**Peroxisomal 2,4-dienoyl-CoA reductase [(3E)-enoyl-CoA-producing] (DECR2) in Gallus gallus**

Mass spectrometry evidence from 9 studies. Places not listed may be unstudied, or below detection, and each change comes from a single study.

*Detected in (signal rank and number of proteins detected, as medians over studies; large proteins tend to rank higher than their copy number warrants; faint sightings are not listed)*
- liver: rank 620 of 3300 (2 studies, 510 to 720)
- midbrain: rank 1800 of 5800 (1 study)
- chondrogenic micromass culture: rank 2100 of 5900 (1 study)
- DT40 cells: rank 2100 of 5100 (2 studies, 1900 to 2400)
- brain: rank 3400 of 6300 (1 study)
- bursa of Fabricius (Gallus gallus with Reticuloendotheliosis virus): rank 3200 of 5600 (1 study)

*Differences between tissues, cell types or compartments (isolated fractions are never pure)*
- migrasomes (trypsin) vs cell body — Gallus gallus embryo cells — 5.2× higher (n=2)